## LOC100273717 – RNA helicase, Zea mays

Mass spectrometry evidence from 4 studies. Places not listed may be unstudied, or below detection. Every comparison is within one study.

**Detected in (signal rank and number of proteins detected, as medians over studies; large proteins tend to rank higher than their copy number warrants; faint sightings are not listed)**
- leaf — #410 of 1500 (1 study)
- root — #600 of 1600 (2 studies, 420 to 780)
- root (Zea mays with Herbaspirillum seropedicae) — #660 of 1000 (1 study)

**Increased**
- leaves of popcorn maize seedlings of the osmotic-sensitive inbred line 1877-3; PEG osmotic stress vs control in sensitive line: 1.6-fold (n=3)